**Staphylococcus aureus Bacterial luciferase family protein (SAUSA300_1580)**

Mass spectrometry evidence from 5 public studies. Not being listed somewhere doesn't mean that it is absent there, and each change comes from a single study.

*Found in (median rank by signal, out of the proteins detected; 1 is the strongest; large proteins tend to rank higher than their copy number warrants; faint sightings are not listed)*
cultured cells — rank 890 of 1500 (3 studies, 820 to 1100)

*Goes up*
6 µM L15 (5 h) vs DMSO — Staphylococcus aureus USA300 Lac (JE2) cells — 2.9x (n=4)
16 h vs 3 h of growth — cells of Staphylococcus aureus USA300 LAC grown in TSB — 1.7x (n=4)
cefazolin (16 µg/mL) vs untreated — Staphylococcus aureus USA300 JE2 cultures in BHI broth — 1.6x (n=3)
growth on bovine serum vs growth on BHI — Staphylococcus aureus JE2 (MRSA) cultures grown on agar — 1.9x (n=5)
growth in milk vs growth on BHI — Staphylococcus aureus JE2 (MRSA) cultures grown on agar — 2.4x (n=5)